Clk4 Dual specificity protein kinase CLK4 in Mus musculus

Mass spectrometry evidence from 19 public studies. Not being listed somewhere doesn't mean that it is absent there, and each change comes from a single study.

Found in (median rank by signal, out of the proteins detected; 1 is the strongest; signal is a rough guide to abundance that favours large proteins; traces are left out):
• Th2 cells	#3400 of 7200 (1 study)
• ML-1 cells	#3900 of 7000 (1 study)
• NIH-3T3 cells	#4300 of 6800 (1 study)
• MIN6 cells	#5100 of 8300 (1 study)
• lung fibroblasts	#4800 of 7100 (1 study)
• testis	#5200 of 8400 (1 study)
• IMG microglial cells	#5100 of 7700 (2 studies, 4900 to 5200)
• CD8+ T cells	#5300 of 7900 (1 study)

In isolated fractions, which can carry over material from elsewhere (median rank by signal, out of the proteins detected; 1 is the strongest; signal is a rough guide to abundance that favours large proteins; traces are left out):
• embryonic stem cells, chromatin	#800 of 2900 (1 study)

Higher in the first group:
• splenic follicular B cells from mice, sorted and activated in culture with anti-IgM and IL-4 for 24 h; Myc knockout vs control: 1.8x (n=3)
• splenic CD23+ B cells from mice, purified and stimulated in vitro; TLR9 ligand added vs none, in Rock1 knockout B cells stimulated with anti-IgM and anti-CD40: 1.3x (n=4)
• B cells purified from lymph nodes of adult C57BL/6 mice; anti-IgM + anti-CD40 + IL-4 (40 h) vs naive: 2.4x (n=3)
• primary CD4+ T cells from mice transduced with a Foxk1 vector vs primary CD4+ T cells from mice transduced with an empty vector; FOXK1 overexpression vs empty vector, non-stimulated: 2.6x (n=4)
• primary CD4+ T cells from mice transduced with an empty vector; CD3/CD28 activation for 48 h vs non-stimulated, empty vector: 2.7x (n=4)
• quiescent primary lung fibroblasts from mice, grown to confluence in culture; 450 mOsm/l medium vs 350 mOsm/l control, both at 37 °C: 1.6x (n=2)
• mouse embryonic fibroblast (MEF) cells; osmotic stress (sucrose 450 mosm/L, 24 h) vs control medium, both mock transfected: quantified only in mock osmotic (n=5)

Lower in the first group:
• primary B cells from mouse lymph nodes; activated vs naive: 2.1x (n=3)
• B cells purified from lymph nodes of adult C57BL/6 mice; anti-CD40 (40 h) vs naive: 3.2x (n=3)
• mouse CD8 T cells activated and expanded in culture for 8 days; Dot1l knockout vs wild type: 1.5x (n=4)
• in vitro activated cytotoxic T lymphocytes from mouse, maintained in IL-2; cycloheximide vs none, during 4.5 h anti-CD3 restimulation, wild type: 2.6x (n=4)
• mouse EPP2 pancreatic cancer cells with doxycycline-induced Cas9; Elp3 knockout vs control, both DMSO: 1.6x (n=5)
• mouse EPP2 pancreatic cancer cells with doxycycline-induced Cas9; 50 nM rapamycin (40 h) vs DMSO in control cells: 1.5x (n=5)

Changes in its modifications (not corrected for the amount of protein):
• S138 phosphorylation (O35493): mouse 3T3-L1 adipocytes differentiated in culture; TNF vs untreated, both unstimulated: 1.7x lower (n=4)
• S33 phosphorylation (O35493): mouse Ba/F3 pro-B cells expressing JAK2; JAK2 V617F vs wild-type JAK2, both untreated: quantified only in WT untreated (n=4)
• S33 phosphorylation (O35493): mouse Ba/F3 pro-B cells expressing JAK2; EPO vs untreated, wild-type JAK2: quantified only in WT untreated (n=4)